Title: Small polar metabolites in the brain of adult zebrafish raised in autoclaved water

Adult zebrafish kept in autoclaved facility water served as untreated controls in a study of how depleting the gut microbiota alters metabolism across the body. Whole brains were dissected, ground frozen, extracted with cold methanol, acetonitrile and water, and profiled by HILIC LC-MS in negative ion mode.

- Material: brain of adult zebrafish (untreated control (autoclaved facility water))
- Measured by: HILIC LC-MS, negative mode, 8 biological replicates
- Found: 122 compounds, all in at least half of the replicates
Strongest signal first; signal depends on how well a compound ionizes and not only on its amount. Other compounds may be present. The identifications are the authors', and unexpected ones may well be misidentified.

rank	compound
1	N-Acetylaspartic acid
2	Lactic acid
3	Taurine
4	Glutamic acid
5	Malic acid
6	Alanine
7	Citric acid
8	Glutathione
9	Citramalic acid
10	2-Hydroxyglutaric acid
11	Ascorbic acid
12	Phosphoethanolamine
13	Aspartic acid
14	Leucine
15	N-Acetylglutamic acid
16	Fumaric acid
17	Oxalic acid
18	Pyroglutamic acid
19	Succinic acid
20	2-Phosphoglyceric acid
21	3-Phosphoglyceric acid
22	Methylmalonic acid
23	myo-Inositol
24	ADP
25	Glycerol 3-phosphate
26	beta-Glycerophosphoric acid
27	2-Hydroxybutyric acid
28	Aminoisobutyric acid
29	GABA
30	Isocitric acid
31	Triose phosphate
32	Hexose phosphate
33	Pantothenic acid
34	Phenylalanine
35	Isoleucine
36	Serine
37	Mannose 6-phosphate
38	Itaconic acid
39	Galactose 1-phosphate
40	2-Oxoglutaric acid
41	4-Hydroxybenzaldehyde
42	3-Hydroxybenzaldehyde
43	Benzoic acid
44	Threonine
45	Allothreonine
46	Valine
47	Maleic acid
48	N-Acetylasparagine
49	UDP-N-acetylhexosamine
50	IMP
51	N-Acetylneuraminic acid
52	Glycine
53	Ribose 5-phosphate
54	Histidine
55	Glycerol
56	Proline
57	Tyrosine
58	Uracil
59	Tryptophan
60	Nicotinamide
61	Sorbitol
62	Galactitol
63	Phosphoenolpyruvic acid
64	N-Formylglycine
65	Methionine
66	UMP
67	3-Dehydroshikimic acid
68	Gluconic acid
69	Methylglyoxal
70	Asparagine
71	Acrylic acid
72	GMP
73	Uridine
74	UDP-glucuronic acid
75	Arginine
76	Tartaric acid
77	Glucose
78	AMP
79	Homovanillic acid or Hydroxyphenyllactic acid
80	trans-Aconitic acid
81	N-Acetylmethionine
82	Arabinose
83	CMP
84	Lumichrome
85	Xylitol
86	Arabitol
87	CDP-Ethanolamine
88	Fructose
89	Dihydrouracil
90	Raffinose
91	Gluconolactone
92	2-Methoxyethanol
93	Melibiose
94	Cellobiose
95	Azelaic acid
96	N-Methylglutamic acid
97	Erythritol
98	Anserine
99	Mevalonic acid
100	Threitol
101	Maltose
102	Sucrose
103	3-(2-Hydroxyphenyl)propanoic acid
104	ADP-ribose
105	Quinolinic acid
106	Lysine
107	2-Methylpropanal
108	3-Methoxy-4-hydroxyphenylglycol
109	Glucaric acid
110	Hypotaurine
111	Xylose
112	3,4-Dihydroxybenzoic acid
113	3-Hydroxybenzoic acid
114	N-Acetylphenylalanine
115	Ornithine
116	Stachyose
117	Thymine
118	S-Adenosylhomocysteine
119	N6-Isopentenyladenine
120	2-Hydroxy-4-(methylthio)butyric acid
121	N-Acetylleucine
122	Psicose

N-acetylaspartic acid, which in vertebrates is made mainly by neurons, tops the list, followed by lactate, taurine and glutamate. Some names stand for isomers that this method cannot separate, such as 2- and 3-phosphoglyceric acid or the hexose phosphates.